**Junb (Transcription factor JunB) in Rattus norvegicus**

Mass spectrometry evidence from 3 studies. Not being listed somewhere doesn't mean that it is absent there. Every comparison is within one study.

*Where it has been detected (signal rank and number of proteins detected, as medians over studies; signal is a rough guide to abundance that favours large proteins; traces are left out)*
  cardiomyocytes; rank 2700 of 4000 (1 study)

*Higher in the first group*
  angiotumoroids of primary rat breast tumor cells co-cultured with adipose-derived microvascular fragments in low-attachment culture vs spheroids of primary rat breast tumor cells grown in low-attachment culture; angiotumoroid (tumor cells plus microvascular fragments) vs tumor cell spheroid: quantified only in Angiotumoroid (n=4)
  colonic epithelial cells isolated from male Wistar Munich rats; bile acid diet (1% w/w, 10 days) vs control diet: 1.3x (n=5)